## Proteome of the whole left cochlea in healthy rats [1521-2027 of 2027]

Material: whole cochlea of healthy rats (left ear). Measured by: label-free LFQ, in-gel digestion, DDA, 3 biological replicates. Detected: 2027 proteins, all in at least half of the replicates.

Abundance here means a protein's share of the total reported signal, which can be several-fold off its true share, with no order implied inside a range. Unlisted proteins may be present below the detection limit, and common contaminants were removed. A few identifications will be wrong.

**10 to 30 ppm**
Ig-like domain-containing protein (AABR07065782.1)
Alpha-aminoadipic semialdehyde synthase, mitochondrial (Aass)
ADP-dependent glucokinase (Adpgk)
Mineralization regulator ANKH (Ankh)
Aldehyde oxidase 1 (Aox1)
Calcium/calmodulin dependent serine protein kinase (Cask)
Antigen-presenting glycoprotein CD1d (Cd1d)
Chondroadherin (Chad)
Coronin-7 (Coro7)
Catenin alpha 3 (Ctnna3)
NADH-cytochrome b5 reductase 2 (Cyb5r2)
ELAV-like protein 1 (Elavl1)
ER membrane protein complex subunit 2 (Emc2)
FAS-associated factor 2 (Faf2)
Peptidyl-prolyl cis-trans isomerase FKBP9 (Fkbp9)
Beta-hexosaminidase subunit alpha (Hexa)
Neuron-specific calcium-binding protein hippocalcin (Hpca)
Serine protease HTRA1 (Htra1)
Junctional adhesion molecule C (Jam3)
Major facilitator superfamily domain containing 10 (Mfsd10)
Neutral cholesterol ester hydrolase 1 (Nceh1)
NLR family member X1 (Nlrx1)
Ethanolamine-phosphate cytidylyltransferase (Pcyt2)
Phosphoglucomutase 2-like 1 (Pgm2l1)
RNA-binding motif protein, X chromosome retrogene-like (Rbmxrtl/Rbmx/Rbmxl1)
RCG36716, isoform CRA_a (rCG_36716)
RCG61099, isoform CRA_b (rCG_61099)
Small ribosomal subunit protein eS26 (Rps26)
RuvB-like helicase (EC 3.6.4.12) (Ruvbl2)
Sarcosine dehydrogenase, mitochondrial (Sardh)
Syntenin-1 (Sdcbp)
Protein transport protein Sec61 subunit alpha isoform 1 (Sec61a1)
Synaptophysin (Syp)
Target of myb1 homolog (Chicken), isoform CRA_b (Tom1)
Thioredoxin reductase 2, mitochondrial (Txnrd2)

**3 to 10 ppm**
Alanyl-tRNA editing protein Aarsd1 (Aarsd1)
ATP-binding cassette, subfamily B (MDR/TAP), member 1B (Abcb1a)
ATP-binding cassette sub-family D member 3 (Abcd3)
ATP-binding cassette, subfamily G (WHITE), member 3-like 4 (Similar to ATP-binding cassette, sub-family G (WHITE), member 3) (Abcg3l4)
Monoacylglycerol lipase ABHD6 (Abhd6)
Acetyl-CoA carboxylase 1 (Acaca)
Lysosomal acid phosphatase (Acp2)
acid phosphatase (EC 3.1.3.2) (Acp6)
Acyl-CoA synthetase family member 3 (Acsf3)
Acyl-CoA synthetase short-chain family member 3, mitochondrial (Acss3)
Actin related protein 10 (Actr10)
N(4)-(Beta-N-acetylglucosaminyl)-L-asparaginase (Aga)
Protein argonaute-2 (Ago2)
A-kinase anchor protein 12 (Akap12)
Aldo-keto reductase family 1 member C15 (Akr1c15)
Aldo-keto reductase family 7 member A3 (Akr7a3)
10-formyltetrahydrofolate dehydrogenase (EC 1.5.1.6) (Aldh1l2)
Ankyrin repeat and FYVE domain containing 1 (Ankfy1)
Ankyrin repeat domain 13a (Ankrd13a)
Apolipoprotein B-100 (Apob)
Amyloid-beta precursor protein (App)
ADP-ribosylation factor 6 (Arf6)
Arfaptin-1 (Arfip1)
Arginase-2, mitochondrial (Arg2)
ADP-ribosylation factor-like protein 1 (Arl1)
Armadillo repeat-containing protein 10 (Armc10)
Aspartate-beta-hydroxylase (Predicted), isoform CRA_a (Asph_predicted)
V-type proton ATPase subunit C 1 (Atp6v1c1)
BCL2 like 13 (Bcl2l13)
D-beta-hydroxybutyrate dehydrogenase, mitochondrial (Bdh1)
complement subcomponent C1r (EC 3.4.21.41) (C1r)
Complement component C6 (C6)
Complement component C8 beta chain (C8b)
Adenylyl cyclase-associated protein 2 (Cap2)
Carbonyl reductase [NADPH] 3 (Cbr3)
CD151 antigen (Cd151)
OX-2 membrane glycoprotein (Cd200)
Serine/threonine-protein kinase MRCK beta (Cdc42bpb)
Cadherin-5 (Vascular endothelial cadherin) (Cdh5)
Complement factor I (Cfi)
Cytoplasmic linker associated protein 2 (Clasp2)
C-type lectin domain family 2 member D11 (Clec2d11)
Cleft lip and palate associated transmembrane protein 1 (Predicted) (Clptm1_predicted)
Citramalyl-CoA lyase, mitochondrial (Clybl)
Thymidylate kinase family LPS-inducible member (Predicted) (Cmpk2)
Beta-Ala-His dipeptidase (Cndp1)
Collagen type XXVIII alpha 1 chain (Col28a1)
Collectin-12 (Colec12)
COMM domain-containing protein 3 (Commd3)
COMM domain containing 4 (Commd4)
COMM domain-containing protein 5 (Commd5)
Coatomer subunit gamma-2 (Copg2)
COP9 signalosome complex subunit 3 (Cops3)
Coatomer subunit zeta (Copz1)
Coatomer subunit zeta (Copz2)
Atypical kinase COQ8A, mitochondrial (Coq8a)
Carboxypeptidase M (Cpm)
Copine-1 (Cpne1)
Oxygen-dependent coproporphyrinogen-III oxidase, mitochondrial (Cpox)
Catenin alpha-like 1 (Ctnnal1)
Pro-cathepsin H (Ctsh)
UPF0598 protein C8orf82 homolog (CUNH8orf82)
D-2-hydroxyglutarate dehydrogenase, mitochondrial (D2hgdh)
Dephospho-CoA kinase domain-containing protein (Dcakd)
DCN1-like protein (Defective in cullin neddylation protein 1-like protein) (Dcun1d1_predicted)
DDRGK domain-containing protein 1 (Ddrgk1)
Direct IAP-binding protein with low pI (Second mitochondria-derived activator of caspase) (Diablo)
Protein diaphanous homolog 1 (Diaph1)
DnaJ homolog subfamily C member 3 (Dnajc3)
Dystonin (Dst)
Cytoplasmic dynein 1 light intermediate chain 1 (Dync1li1)
Cytoplasmic dynein 1 light intermediate chain 2 (Dync1li2)
Dysferlin (Dysf)
Ethylmalonyl-CoA decarboxylase (Echdc1)
3-hydroxyisobutyryl-CoA hydrolase (EC 3.1.2.4) (Echdc2)
Eukaryotic translation elongation factor 1 epsilon 1 (Eef1e1)
EGF-containing fibulin-like extracellular matrix protein 1 (Efemp1)
Eukaryotic translation initiation factor 2 subunit 3, X-linked (Eif2s3)
Eukaryotic translation initiation factor 3 subunit A (Eif3a)
Eukaryotic translation initiation factor 3 subunit B (Eif3b)
Eukaryotic translation initiation factor 4B (Eif4b)
Elastase, neutrophil expressed (Elane)
Engulfment and cell motility 1, ced-12 homolog (C. elegans) (Predicted), isoform CRA_a (Elmo1)
Elongator complex protein 1 (Elp1)
Endomucin (Emcn)
Ig-like domain-containing protein (ENSRNOG00000066785)
RRM domain-containing protein (ENSRNOG00000067246)
Ectonucleoside triphosphate diphosphohydrolase 5 (Entpd5)
Eukaryotic peptide chain release factor subunit 1 (Etf1)
FAS-associated death domain protein (FAS-associating death domain-containing protein) (Fadd)
Fumarylacetoacetase (Fah)
Protein FAM210A (Fam210a)
Protein FAM98B (Fam98b-ps1)
F-box only protein 6 (Fbxo6)
peptidylprolyl isomerase (EC 5.2.1.8) (Fkbp3)
protein-ribulosamine 3-kinase (EC 2.7.1.172) (Fn3k)
Protein farnesyltransferase/geranylgeranyltransferase type-1 subunit alpha (Fnta)
Tyrosine-protein kinase Fyn (Fyn)
Galactocerebrosidase (EC 3.2.1.46) (Galactosylceramidase) (Galc)
Polypeptide N-acetylgalactosaminyltransferase (EC 2.4.1.-) (Protein-UDP acetylgalactosaminyltransferase) (Galnt2)
Galactose-1-phosphate uridylyltransferase (Galt)
Neuromodulin (Gap43)
Glucosylceramidase (EC 3.2.1.45) (Gba1)
Glutamate--cysteine ligase catalytic subunit (Gclc)
GCN1 activator of EIF2AK4 (Gcn1)
Glutathione hydrolase 5 proenzyme (Ggt5)
Glutathione hydrolase 7 (Ggt7)
Mannose-1-phosphate guanylyltransferase regulatory subunit alpha (Gmppa)
Guanine nucleotide-binding protein subunit beta-4 (Gnb4)
Golgin subfamily A member 2 (Golga2)
Golgi phosphoprotein 3 (Golph3)
Golgi reassembly-stacking protein 2 (Gorasp2)
Golgi SNAP receptor complex member 2 (Gosr2)
Platelet glycoprotein V (Gp5)
Gasdermin domain containing 1 (Predicted), isoform CRA_b (Gsdmdc1_predicted)
Glycogen synthase kinase-3 beta (Gsk3b)
Glycogen [starch] synthase, muscle (Gys1)
Guanosine-3',5'-bis(diphosphate) 3'-pyrophosphohydrolase MESH1 (EC 3.1.7.2) (Metazoan SpoT homolog 1) (Penta-phosphate guanosine-3'-pyrophosphohydrolase) (Hddc3)
Beta-hexosaminidase subunit beta (Hexb)
Huntingtin interacting protein 1, isoform CRA_b (Hip1)
Hydroxymethylglutaryl-CoA lyase, mitochondrial (Hmgcl)
Hematopoietic prostaglandin D synthase (Hpgds)
11-beta-hydroxysteroid dehydrogenase 1 (Hsd11b1)
Heat shock 70 kDa protein 1B (Hspa1b/Hspa1a)
Heat shock protein beta-2 (Hspb2)
Isopentenyl-diphosphate Delta-isomerase 1 (Idi1)
Interferon-induced protein 35 (Ifi35)
Insulin-like growth factor-binding protein 5 (Igfbp5)
Immunoglobulin superfamily, member 8 (Igsf8)
2-hydroxyacyl-CoA lyase 2 (Acetolactate synthase-like protein) (IlvB-like protein) (Ilvbl_predicted)
Protein IMPACT (Impact)
Inverted formin 2 (Inf2)
Indolethylamine N-methyltransferase (Inmt)
Importin 9 (Predicted) (Ipo9)
Immunity-related GTPase Q (Irgq)
T-cell immunomodulatory protein (Itfg1)
Integrin subunit alpha 5 (Itga5)
Keratocan (Kera)
KH domain-containing, RNA-binding, signal transduction-associated protein 1 (Khdrbs1)
Kinesin 13B (Kif13b)
Kininogen-1 (Kng1)
Endoribonuclease LACTB2 (Lactb2)
leucine--tRNA ligase (EC 6.1.1.4) (Leucyl-tRNA synthetase) (Lars1)
Lipid droplet-associated hydrolase (Ldah)
Mitochondrial proton/calcium exchanger protein (Letm1)
Phospholysine phosphohistidine inorganic pyrophosphate phosphatase (Lhpp)
Gastric triacylglycerol lipase (Lipf)
Lipase maturation factor 2 (Lmf2)
Similar to Myosin light chain 1 slow a (Predicted) (LOC120093525)
LOC299567 protein (LOC299567)
Similar to bromodomain and WD repeat domain containing 2 (LOC309016)
Similar to immunoglobulin heavy chain (LOC366772)
Leucine rich repeat containing 47 (Lrrc47)
U6 snRNA-associated Sm-like protein LSm8 (Lsm8)
palmitoyl-protein hydrolase (EC 3.1.2.22) (Lyplal1_predicted)
Alpha-mannosidase (EC 3.2.1.-) (Man2a2)
Microtubule-associated protein 4 (Map4)
S-adenosylmethionine synthase isoform type-2 (Mat2a)
Matrilin 4 (Matn4)
Cell surface glycoprotein MUC18 (Mcam)
Protein MEMO1 (Memo1)
Methyltransferase-like 26 (Mettl26)
Malonyl-CoA decarboxylase, mitochondrial (Mlycd)
Mitochondrial pyruvate carrier 2 (Mpc2)
Myosin phosphatase Rho-interacting protein (Mprip)
Mitochondrial ribosomal protein S2 (Predicted), isoform CRA_b (Mrps2_predicted)
RCG53488 (Mtap)
5-formyltetrahydrofolate cyclo-ligase (EC 6.3.3.2) (Mthfs)
Myosin light chain 12A (Myl12a)
Unconventional myosin-Ib (Myo1b)
Nicotinamide phosphoribosyltransferase (Nampt)
ATP-dependent (S)-NAD(P)H-hydrate dehydratase (Naxd)
BOS complex subunit NCLN (Ncln)
Protein NDRG4 (Ndrg4)
NADH dehydrogenase [ubiquinone] 1 alpha subcomplex subunit 12 (Ndufa12_predicted)
NADH dehydrogenase [ubiquinone] iron-sulfur protein 5 (Complex I-15 kDa) (NADH-ubiquinone oxidoreductase 15 kDa subunit) (Ndufs5)
Cysteine desulfurase (Nfs1)
Neurolysin, mitochondrial (Nln)
Nucleolar protein 3 (Nol3)
Nuclear protein localization protein 4 homolog (Nploc4)
NAD(P)H dehydrogenase [quinone] 1 (Nqo1)
Nuclear receptor binding protein 1 (Nrbp1)
NSFL1 cofactor p47 (Nsfl1c)
7-methylguanosine phosphate-specific 5'-nucleotidase (Nt5c3b)
Nucleobindin-2 (Nucb2)
Nuclear transport factor 2 (Nutf2)
Protein RoBo-1 (O55006)
non-specific serine/threonine protein kinase (EC 2.7.11.1) (Obscn)
Olfactomedin-like protein 1 (Olfml1)
Oxysterol-binding protein (Osbpl1a)
Osteoclast-stimulating factor 1 (Ostf1)
Prolyl 3-hydroxylase 1 (P3h1)
Paladin (Pald1)
4'-phosphopantetheine phosphatase (Pank4)
Poly (ADP-ribose) polymerase family, member 3 (Parp3)
Parvin, beta (Parvb)
Programmed cell death protein 6 (Pdcd6)
Glutamine amidotransferase-like class 1 domain-containing protein 1 (Parkinson disease 7 domain-containing protein 1) (Pddc1_predicted)
cGMP-specific 3',5'-cyclic phosphodiesterase (Pde5a)
Protein-serine/threonine kinase (EC 2.7.11.-) (Pdk3)
[Pyruvate dehydrogenase [acetyl-transferring]]-phosphatase 1, mitochondrial (Pdp1)
Similar to pyruvate dehydrogenase phosphatase regulatory subunit (Predicted) (Pdpr)
Peflin (Pef1)
Phosphatase, orphan 1 (Phospho1)
Phosphatidylinositol 4-kinase alpha (Pi4ka)
GPI-anchor transamidase component PIGS (Pigs)
Phosphatidylinositol transfer protein beta isoform (Pitpnb)
Phospholipase A-2-activating protein (Plaa)
5'-3' exonuclease PLD3 (Pld3)
Multifunctional procollagen lysine hydroxylase and glycosyltransferase LH3 (Plod3)
Mitochondrial-processing peptidase subunit beta (Pmpcb)
Pyridoxine-5'-phosphate oxidase (Pnpo)
Protein O-glucosyltransferase 3 (Poglut3)
Protein phosphatase 1A (Ppm1a)
protein-serine/threonine phosphatase (EC 3.1.3.16) (Ppm1b)
Serine/threonine-protein phosphatase 5 (Ppp5c)
Serine/threonine-protein phosphatase 6 catalytic subunit (Ppp6c)
5'-AMP-activated protein kinase subunit gamma-1 (Prkag1)
cAMP-dependent protein kinase type II-beta regulatory subunit (Prkar2b)
Protein arginine N-methyltransferase 5 (EC 2.1.1.320) (Prmt5)
Proline dehydrogenase (EC 1.5.5.2) (Prodh)
Exopolyphosphatase PRUNE1 (Prune1)
Prosaposin (Psap)
Paraspeckle component 1 (Pspc1)
Prostaglandin F2 receptor negative regulator (Ptgfrn)
Zinc binding alcohol dehydrogenase, domain containing 2 (Ptgr3)
Prostaglandin G/H synthase 1 (Ptgs1)
Protein tyrosine kinase 7 (Ptk7)
Phosphatidylglycerophosphatase and protein-tyrosine phosphatase 1 (Ptpmt1)
Tyrosine-protein phosphatase non-receptor type 6 (Ptpn6)
Tyrosine-protein phosphatase non-receptor type 9 (Ptpn9)
protein-tyrosine-phosphatase (EC 3.1.3.48) (Ptprm)
Poly(U)-binding-splicing factor PUF60 (Puf60)
Glycogen phosphorylase, liver form (Pygl)
Pyridine nucleotide-disulfide oxidoreductase domain-containing protein 2 (Pyroxd2)
RAB22A, member RAS oncogene family (Rab22a)
Ras-related protein Rab-34 (Rab34)
Ras-related protein Rab-8B (Rab8b)
RCG21182, isoform CRA_c (rCG_21182)
RCG36203, isoform CRA_a (rCG_36203)
RCG37275, isoform CRA_b (rCG_37275)
RCG46446, isoform CRA_b (rCG_46446)
Dystrobrevin (rCG_49368)
Glucosamine-6-phosphate isomerase (EC 3.5.99.6) (Glucosamine-6-phosphate deaminase) (rCG_49489)
RCG50095 (rCG_50095)
RCG56894 (rCG_56894)
Integrin beta (rCG_60535)
RCG62600, isoform CRA_b (rCG_62600)
RCG63369 (rCG_63369)
NADP-retinol dehydrogenase (EC 1.1.1.300) (Rdh11)
N-acylglucosamine 2-epimerase (Renbp)
All-trans-retinol 13,14-reductase (Retsat)
Similar to 2610301G19Rik protein (Predicted) (RGD1309922_predicted)
MICOS complex subunit (RGD1549725)
Similar to growth arrest-specific protein 2-mouse (Predicted), isoform CRA_a (RGD1563167_predicted)
Similar to NOGO-interacting mitochondrial protein (Predicted) (RGD1563384_predicted)
Transmembrane protein 256 (RGD1563438_predicted)
Blood group Rh(D) polypeptide (Rhd)
Mitochondrial Rho GTPase 2 (Rhot2)
RILP-like protein 1 (Rilpl1)
Large ribosomal subunit protein P2 (Rplp2)
Regulation of nuclear pre-mRNA domain-containing protein (Rprd1b)
Ras-related GTP-binding protein A (Rraga)
MHC class II antigen (RT1-Bu)
RNA 3'-terminal phosphate cyclase (EC 6.5.1.4) (RNA terminal phosphate cyclase domain-containing protein 1) (Rtca)
Protein RUFY3 (Rufy3)
Deoxynucleoside triphosphate triphosphohydrolase SAMHD1 (Samhd1)
Secernin 3 (Scrn3)
SEL1L adaptor subunit of ERAD E3 ubiquitin ligase (Sel1l)
Serpin B10 (Serpinb10)
Epsilon-sarcoglycan (Sgce)
Endophilin-B1 (Sh3glb1)
Superkiller viralicidic activity 2-like, isoform CRA_c (Skiv2l)
Sulfate transporter (Slc26a2)
Long-chain fatty acid transport protein 1 (Slc27a1)
Solute carrier family 2, facilitated glucose transporter member 4 (Slc2a4)
Zinc transporter SLC39A7 (Slc39a7)
Structural maintenance of chromosomes protein 3 (Smc3)
Acid sphingomyelinase-like phosphodiesterase (Smpdl3b)
WD40 repeat-containing protein SMU1 (Smu1)
NHP2-like protein 1 (Snu13)
Sorting nexin-27 (Snx27)
Sorting nexin-5 (Snx5)
Sortilin-related VPS10 domain containing receptor 2 (Predicted) (Sorcs2_predicted)
Spectrin beta chain, non-erythrocytic 2 (Sptbn2)
Signal transducer and activator of transcription (Stat2)
Signal transducer and activator of transcription (Stat6_predicted)
Metalloreductase STEAP3 (Steap3)
Syntaxin 16 (Stx16)
Protein SGT1 homolog (Sugt1)
Sad1 and UNC84 domain containing 2 (Sun2)
Surfeit locus protein 1 (Surfeit locus protein 4) (Surf1)
Switching B-cell complex subunit SWAP70 (Swap70)
Synaptogyrin 3 (Predicted), isoform CRA_c (Syngr3_predicted)
Tapasin (TAP-binding protein) (Tapbp)
Similar to RIKEN cDNA C130096D04 gene (Predicted) (Tcp11l1)
Transforming growth factor beta-1-induced transcript 1 protein (Tgfb1i1)
Thiamine-triphosphatase (Thtpa)
TIP41-like protein (Tiprl)
Tight junction protein 2 (Tjp2)
Tropomodulin-1 (Tmod1)
Tropomodulin-2 (Tmod2)
Thioredoxin-related transmembrane protein 3 (Tmx3)
Transportin 3 (Tnpo3)
Mitochondrial import receptor subunit TOM70 (Tomm70)
Nucleoprotein TPR (Tpr)
Heat shock protein 75 kDa, mitochondrial (Trap1)
Tripartite motif-containing protein 3 (Trim3)
tRNA nucleotidyl transferase 1 (tRNA nucleotidyl transferase, CCA-adding, 1) (Trnt1)
Tetratricopeptide repeat protein 38 (Ttc38)
Tubulin beta chain (Tubb1)
Thioredoxin domain-containing protein 17 (Txnl5_predicted)
E1 ubiquitin-activating enzyme (EC 6.2.1.45) (Uba6)
Ubiquilin 2 (Ubqln2)
E3 ubiquitin-protein ligase UBR4 (Ubr4)
2-hydroxyacylsphingosine 1-beta-galactosyltransferase (Ugt8)
Protein unc-45 homolog A (Unc45a)
Protein VAC14 homolog (Vac14)
Vacuolar protein sorting 13 homolog A (Vps13a)
Vacuolar protein-sorting-associated protein 25 (Vps25)
Vacuolar protein sorting-associated protein 26A (Vps26a)
von Willebrand factor A domain containing 8 (Vwa8)
X-ray repair cross-complementing protein 5 (Xrcc5)
Y-box-binding protein 1 (Ybx1)
CAAX prenyl protease (EC 3.4.24.84) (Zmpste24)
Zyxin (Zyx)

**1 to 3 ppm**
1-acylglycerol-3-phosphate O-acyltransferase ABHD5 (Abhd5)
Active breakpoint cluster region-related protein (Abr)
A disintegrin and metallopeptidase domain 23 (Predicted) (Adam23_predicted)
Afadin (Afdn)
Erythroid associated factor (Ahsp)
AMP deaminase 1 (Ampd1)
AMP deaminase 3 (Ampd3)
Apolipoprotein B editing complex 2 (Predicted), isoform CRA_a (Apobec2_predicted)
ADP-ribosylation factor 4 (Arf4)
Armadillo repeat-containing protein 8 (Armc8)
Armadillo-like helical domain containing 3 (Armh3)
Damage-control phosphatase ARMT1 (Armt1)
Splicing regulator ARVCF (Arvcf)
Ubiquitin-like modifier-activating enzyme ATG7 (Atg7)
ATP synthase mitochondrial F1 complex assembly factor 2 (Atpaf2)
Caspase-6 (Casp6)
Calpastatin (Cast)
Coiled-coil domain containing 115 (Ccdc115)
Centaurin, delta 2, isoform CRA_b (Centd2)
Cilia- and flagella-associated protein 20 (Cfap20)
Cysteine and histidine-rich domain-containing protein 1 (Chordc1)
Cytoskeleton associated protein 5 (Ckap5)
Cytoplasmic linker associated protein 1 (Clasp1)
Metal transporter (Cnnm3)
CCR4-NOT transcription complex subunit 11 (Cnot11)
CCR4-NOT transcription complex subunit 9 (Cnot9)
Collagen type VI alpha 5 chain (Col6a5)
Cullin 1 (Cul1)
Sterol 26-hydroxylase, mitochondrial (Cyp27a1)
Cytochrome P450 monooxygenase CYP2T1, isoform CRA_b (Cyp2t1)
Disks large homolog 1 (Dlg1)
Protein dpy-30 homolog (Dpy30)
Dystrophin-related protein 2 (Drp2)
Evolutionarily conserved signaling intermediate in Toll pathway, mitochondrial (Ecsit)
116 kDa U5 small nuclear ribonucleoprotein component (U5 snRNP-specific protein, 116 kDa) (Eftud2)
ER membrane protein complex subunit 3 (Emc3)
mannosyl-glycoprotein endo-beta-N-acetylglucosaminidase (EC 3.2.1.96) (Engase)
Exocyst complex component (Exoc6b)
Fatty-acid amide hydrolase 1 (Faah)
F-box only protein 7 (Fbxo7)
NADPH:adrenodoxin oxidoreductase, mitochondrial (Fdxr)
Alpha-(1,6)-fucosyltransferase (Fut8)
Ras-GTPase-activating protein SH3-domain binding protein (G3bp)
Glucosidase, alpha (Ganc)
Ganglioside-induced differentiation-associated-protein 1 (Predicted) (Gdap1)
Ribonucleoside-diphosphate reductase (EC 1.17.4.1) (GW7_12630)
Heterogeneous nuclear ribonucleoprotein C, isoform CRA_a (Hnrnpc)
4-hydroxy-2-oxoglutarate aldolase, mitochondrial (EC 4.1.3.16) (Dihydrodipicolinate synthase-like) (Probable 2-keto-4-hydroxyglutarate aldolase) (Hoga1)
Integrin subunit alpha 9 (Itga9)
ER lumen protein-retaining receptor 1 (Kdelr1)
Importin subunit alpha-5 (Kpna1)
Delta(14)-sterol reductase LBR (Lbr)
mitogen-activated protein kinase kinase (EC 2.7.12.2) (Map2k3)
mitogen-activated protein kinase kinase (EC 2.7.12.2) (Map2k4)
Methyltransferase domain-containing protein (Mettl13)
Mtr4 exosome RNA helicase (Mtrex)
Methionine synthase reductase (Mtrr)
N-alpha-acetyltransferase 25, NatB auxiliary subunit (Naa25)
NEDD8-activating enzyme E1 regulatory subunit (Nae1)
Neurobeachin (Nbea)
Nuclear cap-binding protein subunit 1 (Ncbp1)
Nebulin (Neb)
E3 ubiquitin-protein ligase NEDD4 (Nedd4)
Nischarin (Nisch)
N-acetylneuraminate lyase (Npl)
RCG34032 (Nt5c)
Nucleoporin 205 (Nup205)
Nuclear pore complex protein Nup85 (Nup85)
Protein O-GlcNAcase (Oga)
2-oxoglutarate dehydrogenase-like, mitochondrial (Ogdhl)
Olfactomedin-like protein 3 (Olfml3)
Protocadherin 7, isoform CRA_c (Pcdh7)
Proliferating cell nuclear antigen (Pcna)
Protein disulfide-isomerase A4 (Pdia4)
[Pyruvate dehydrogenase (acetyl-transferring)] kinase isozyme 1, mitochondrial (Pdk1)
Pyridoxal-dependent decarboxylase domain containing 1 (Pdxdc1)
Phosphoinositide 3-kinase regulatory subunit 4 (Pik3r4)
Platelet-activating factor acetylhydrolase (EC 3.1.1.47) (Pla2g7)
1-phosphatidylinositol 4,5-bisphosphate phosphodiesterase beta-4 (Plcb4)
Xaa-Arg dipeptidase (Pm20d2)
Calcineurin subunit B type 1 (Ppp3r1)
Protein phosphatase 6, regulatory subunit 3 (Ppp6r3)
Major prion protein (Prnp)
Proline-rich transmembrane protein 2 (Prrt2)
Phosphatidylserine synthase 1 (Ptdss1)
Tyrosine-protein phosphatase non-receptor type 23 (Ptpn23)
Sodium myo-inositol transporter (Q80WA5)
RCG33377, isoform CRA_d (rCG_33377)
RCG49295, isoform CRA_aj (rCG_49295)
RCG53036, isoform CRA_a (rCG_53036)
Similar to KIAA2019 protein (Predicted) (RGD1309696_predicted)
E3 ubiquitin-protein ligase RNF123 (Rnf123)
RBR-type E3 ubiquitin transferase (EC 2.3.2.31) (Rnf14)
Sec1 family domain containing 2 (Scfd2)
SEC24 homolog A, COPII coat complex component (Sec24a)
Selenoprotein I (Selenoi)
Endophilin-A2 (Sh3gl1)
Solute carrier family 22 member 2 (Slc22a2)
Snta1 protein (Snta1)
Sorting nexin-1 (Snx1)
Sequestosome-1 (Sqstm1)
Signal recognition particle subunit SRP72 (Srp72)
Sushi repeat-containing protein SRPX (Srpx)
Stromal interaction molecule 1 (Stim1)
STE20/SPS1-related proline-alanine-rich protein kinase (Stk39)
Sulfotransferase 4A1 (SULT4A1)
Tubulin-specific chaperone D (Tbcd)
RCG21429, isoform CRA_a (Tbl2)
Testin (Tes)
Mitochondrial import receptor subunit TOM34 (Tomm34)
Mitochondrial import receptor subunit TOM40 homolog (Tomm40)
Torsin-3A (Tor3a)
Tripartite motif-containing 25 (Trim25)
NEDD8-activating enzyme E1 catalytic subunit (Uba3)
Ubiquitin conjugation factor E4 (EC 2.3.2.27) (RING-type E3 ubiquitin transferase E4) (Ube4b)
UDP-glucose 6-dehydrogenase (Ugdh)
Uridine 5'-monophosphate synthase (EC 2.4.2.10) (EC 4.1.1.23) (Umps)
Vascular cell adhesion protein 1 (Vcam1)
von Willebrand factor (Vwf)

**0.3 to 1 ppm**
AlkB homolog 7 (Alkbh7)
Asparagine synthetase [glutamine-hydrolyzing] (Asns)
CD109 molecule (Cd109)
Carboxypeptidase E (Cpe)
Ecm29 proteasome adaptor and scaffold (Ecpas)
EH domain-containing protein 3 (Ehd3)
Epidermal growth factor receptor pathway substrate 15 (Eps15)
FGGY carbohydrate kinase domain containing (Fggy)
RNA-binding protein FXR1 (Fxr1)
G3BP stress granule assembly factor 2 (G3bp2)
Guanylate-binding protein 2 (Gbp2)
HEAT repeat containing 5B (Heatr5b)
Leucine-rich repeat-containing protein 1 (LOC367113)
Uncharacterized protein LOC310946 (Lrrc40)
[F-actin]-monooxygenase MICAL1 (Mical1)
Nucleoporin 160 (Predicted) (Nup160)
Nuclear pore complex protein Nup98-Nup96 (Nup98)
deoxyribose-phosphate aldolase (EC 4.1.2.4) (2-deoxy-D-ribose 5-phosphate aldolase) (Phosphodeoxyriboaldolase) (rCG_30068)
Sacsin (Sacs)
Actin-histidine N-methyltransferase (Setd3)
NAD-dependent protein deacetylase (EC 2.3.1.286) (Sirt3)
Signal recognition particle subunit SRP68 (SRP68) (Srp68)
Vasodilator-stimulated phosphoprotein (Predicted), isoform CRA_a (Vasp_predicted)
Zyg-11 family member B, cell cycle regulator (Zyg11b)

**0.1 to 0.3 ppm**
Sister chromatid cohesion protein PDS5 homolog B (Pds5b)
Neuroserpin (Serpini1)

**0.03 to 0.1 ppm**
Vacuolar protein sorting 13 homolog C (Vps13c)